Title: pilW, Type 4 fimbrial biogenesis protein PilW in Pseudomonas aeruginosa

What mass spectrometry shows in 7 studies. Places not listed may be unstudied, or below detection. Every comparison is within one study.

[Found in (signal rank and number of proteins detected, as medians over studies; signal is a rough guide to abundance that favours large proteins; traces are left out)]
• cultured cells (Pseudomonas aeruginosa with Pseudomonas phage phiKZ) [rank 1400 of 3300 (1 study)]
• cultured cells [rank 1600 of 2900 (6 studies, 1200 to 2100)]
• cultured cells (Pseudomonas aeruginosa with Pseudomonas phage WCHPA-P1) [rank 2100 of 3400 (1 study)]

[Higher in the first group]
• Pseudomonas aeruginosa clinical isolate LESB58 grown in cation-adjusted Mueller-Hinton broth; carbenicillin (4 h) vs untreated 4 h control: 2.5-fold (n=4)